## SUOX (Sulfite oxidase, mitochondrial), Bos taurus

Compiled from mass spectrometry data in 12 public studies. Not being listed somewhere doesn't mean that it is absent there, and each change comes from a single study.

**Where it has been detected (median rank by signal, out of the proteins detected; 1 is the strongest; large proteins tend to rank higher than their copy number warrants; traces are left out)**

* corpus luteum | #420 of 1700 (1 study)
* sperm | #500 of 1700 (3 studies, 260 to 520)
* submandibular gland | #780 of 3100 (1 study)
* testis | #980 of 4400 (1 study)
* kidney | #1100 of 5200 (1 study)
* rumen epithelium | #1300 of 3000 (1 study)
* anterior pituitary | #1500 of 3800 (1 study)
* arcuate nucleus | #1800 of 4300 (1 study)
* granulosa cells | #2600 of 4100 (1 study)

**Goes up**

* estrous cycle day 8-12 vs day 5-7 [corpus luteum of German Fleckvieh dairy cows]: 2.9× (n=8)
* conventional differentiation medium vs undifferentiated myoblasts in myoblast medium [primary bovine myoblast lines derived from skeletal muscle and expanded in culture]: 1.7× (n=2)